## Zinc finger and BTB domain containing 22 (ZBTB22), Sus scrofa

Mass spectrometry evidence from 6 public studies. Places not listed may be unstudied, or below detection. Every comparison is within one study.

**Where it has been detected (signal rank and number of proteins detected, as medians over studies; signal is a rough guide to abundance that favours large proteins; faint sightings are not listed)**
proximal colon  #270 of 3500 (1 study)
distal colon  #290 of 3200 (1 study)
jejunum  #320 of 3500 (1 study)
cecum  #410 of 3500 (1 study)
ileum  #550 of 3300 (1 study)
stomach pylorus  #660 of 3000 (1 study)
duodenum  #840 of 3500 (1 study)
stomach fundus  #830 of 2400 (1 study)
endometrium  #1200 of 5100 (1 study)
lung  #1300 of 4600 (1 study)
glomerulus  #740 of 1400 (1 study)
IPEC-J2 cells  #1000 of 2000 (1 study)
liver  #2000 of 5600 (1 study)